Free fatty acids in cecum tissue of uncolonized C57BL/6 mice

Cecum tissue was collected from wild-type C57BL/6 mice on a chow diet that had not been colonized with the commensal protozoan Tritrichomonas musculis. Free fatty acids were extracted, converted to methyl esters and quantified by targeted GC-MS. The study examined whether the protozoan raises free arachidonic acid in the host intestine.

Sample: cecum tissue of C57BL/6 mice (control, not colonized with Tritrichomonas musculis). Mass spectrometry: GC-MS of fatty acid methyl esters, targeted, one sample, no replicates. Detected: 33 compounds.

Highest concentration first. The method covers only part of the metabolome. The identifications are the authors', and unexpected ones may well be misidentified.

- Palmitic acid
- Oleic acid
- Stearic acid
- Linoleic acid
- Arachidonic acid
- Vaccenic acid
- Docosahexaenoic acid
- Dihomo-gamma-linolenic acid
- Palmitoleic acid
- Adrenic acid
- Docosapentaenoic acid
- Eicosadienoic acid
- Eicosapentaenoic acid
- Heptadecanoic acid
- Myristic acid
- FA 18:3
- Gondoic acid
- Pentadecanoic acid
- Behenic acid
- Arachidic acid
- Lignoceric acid
- gamma-Linolenic acid
- Erucic acid
- FA 17:1
- Lauric acid
- Tricosanoic acid
- Brassidic acid
- Heneicosanoic acid
- Decanoic acid
- Eicosatrienoic acid
- Myristoleic acid
- Undecanoic acid
- Tridecanoic acid

Arachidonic acid ranks fifth here, with docosahexaenoic, dihomo-gamma-linolenic and adrenic acids also prominent, a pattern typical of animal tissue where these polyunsaturated acids are released from membrane phospholipids. The tissue retains some blood and may carry traces of luminal content.